Title: Gallus gallus Uncharacterized protein (TENM4) [A0A1D5PJD9]

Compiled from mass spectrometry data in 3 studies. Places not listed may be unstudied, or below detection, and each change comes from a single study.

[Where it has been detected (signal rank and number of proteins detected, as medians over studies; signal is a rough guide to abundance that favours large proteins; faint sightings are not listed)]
- brain  no. 3000 of 6300 (1 study)
- chondrogenic micromass culture  no. 3500 of 5900 (1 study)

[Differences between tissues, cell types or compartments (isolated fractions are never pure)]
- migrasomes (collagen) vs cell body, in Gallus gallus embryo cells: 2.6-fold higher (n=3)
- migrasomes (trypsin) vs cell body, in Gallus gallus embryo cells: 2.3-fold higher (n=2)